**Sus scrofa HNRNPC Heterogeneous nuclear ribonucleoproteins C1/C2 isoform X1 [I3LK71]**

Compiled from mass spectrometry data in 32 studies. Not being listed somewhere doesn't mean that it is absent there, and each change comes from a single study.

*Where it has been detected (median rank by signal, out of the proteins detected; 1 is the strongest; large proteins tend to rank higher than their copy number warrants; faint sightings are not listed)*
  pancreatic ductal organoids: no. 140 of 8300 (1 study)
  granulosa cells: no. 170 of 3700 (2 studies, 120 to 220)
  pancreas: no. 250 of 6500 (2 studies, 220 to 280)
  glomerulus: no. 120 of 1400 (1 study)
  airway leukocytes: no. 180 of 2400 (1 study)
  lung: no. 240 of 4200 (2 studies)
  endometrium: no. 300 of 5100 (1 study)
  lung: no. 340 of 4600 (1 study)
  lung lower lobe: no. 340 of 3200 (1 study)
  lung upper lobe: no. 320 of 2900 (1 study)
  anterior pituitary cells: no. 510 of 6400 (1 study)
  breast: no. 380 of 2200 (1 study)
  left atrium: no. 640 of 5200 (1 study)
  kidney: no. 520 of 3300 (1 study)
  right atrium: no. 650 of 5200 (1 study)
  longissimus dorsi muscle: no. 660 of 5100 (1 study)
  jejunum: no. 560 of 3500 (1 study)
  small intestine submucosa: no. 360 of 1300 (1 study)
  liver: no. 640 of 3700 (2 studies, 350 to 920)
  jejunum (Sus scrofa domesticus with Porcine epidemic diarrhea virus): no. 370 of 1300 (1 study)
  bladder urothelium: no. 240 of 490 (1 study)
  right ventricle: no. 790 of 5000 (1 study)
  left ventricle: no. 800 of 5000 (1 study)
  proximal colon: no. 670 of 3500 (1 study)
  ileum: no. 660 of 3300 (1 study)
  jejunum: no. 430 of 1300 (1 study)
  cecum: no. 740 of 3500 (1 study)
  articular cartilage: no. 290 of 520 (1 study)
  duodenum: no. 800 of 3500 (1 study)
  heart left ventricle: no. 700 of 2400 (2 studies, 660 to 740)
  distal colon: no. 840 of 3200 (1 study)
  caudate nucleus: no. 1100 of 5100 (1 study)
  skeletal muscle: no. 860 of 3000 (1 study)
  artery: no. 780 of 2100 (1 study)
  cerebral cortex: no. 1200 of 4600 (1 study)
  stomach pylorus: no. 970 of 3000 (1 study)
  pituitary gland: no. 1400 of 6400 (1 study)
  heart: no. 870 of 2400 (1 study)
  vocal fold: no. 720 of 1600 (1 study)
  heart: no. 890 of 1400 (1 study)
  stomach fundus: no. 1300 of 2400 (1 study)

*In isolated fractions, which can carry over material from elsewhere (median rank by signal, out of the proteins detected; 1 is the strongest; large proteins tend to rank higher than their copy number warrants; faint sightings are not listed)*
  small intestine, decellularized extracellular matrix: no. 150 of 730 (1 study)
  liver, microsomes: no. 470 of 1600 (1 study)
  artery, decellularized extracellular matrix: no. 590 of 2400 (1 study)

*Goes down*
  6 months vs 0 months old, large-body Lijiang pigs — longissimus dorsi muscle of large-body Lijiang pigs — 2-fold (n=3)
  6 months vs 0 months old, small-body Lijiang pigs — longissimus dorsi muscle of small-body Lijiang pigs — 1.9-fold (n=3)